== C44C10.9 – CX domain-containing protein in Caenorhabditis elegans [A4UVK2] ==

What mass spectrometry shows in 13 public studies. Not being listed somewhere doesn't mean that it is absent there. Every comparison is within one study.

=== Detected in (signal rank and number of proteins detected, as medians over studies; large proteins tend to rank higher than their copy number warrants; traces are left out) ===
- whole body — rank 2500 of 5100 (4 studies, 1800 to 3000)
- whole organism — rank 2600 of 5100 (3 studies, 1800 to 3500)
- young adult — rank 2800 of 5400 (1 study)
- whole animal — rank 3000 of 5500 (2 studies, 2300 to 3700)

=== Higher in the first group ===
- insoluble protein aggregates from Caenorhabditis elegans | day 6 vs day 0, wild type | 1.6× (n=3)
- whole adult Caenorhabditis elegans worms fed E. coli HT115 | adult day 12 vs adult day 2, both control RNAi | 1.6× (n=5)

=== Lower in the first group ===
- whole adult C. elegans worms | day 5 vs day 1 of adulthood, wild type | 2.4× (n=4)

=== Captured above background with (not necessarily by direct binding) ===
- streptavidin pull-downs from whole-worm lysates of Caenorhabditis elegans | SUTU-7::TurboID pull-down vs rab-3 promoter TurboID control pull-down | quantified only in SUTU-7 TurboID (n=3)
- streptavidin pull-downs of biotinylated proteins from whole L4/young adult Caenorhabditis elegans MP3 strain | SUTU-7::TurboID pull-down vs SEC-61.B TurboID control | quantified only in SUTU-7 bait (n=3)
- streptavidin pull-downs of biotinylated proteins from whole L4/young adult Caenorhabditis elegans MP3 strain | SUTU-7::TurboID pull-down in maco-1 mutant vs SEC-61.B TurboID control | quantified only in SUTU-7 in maco-1 mutant (n=3)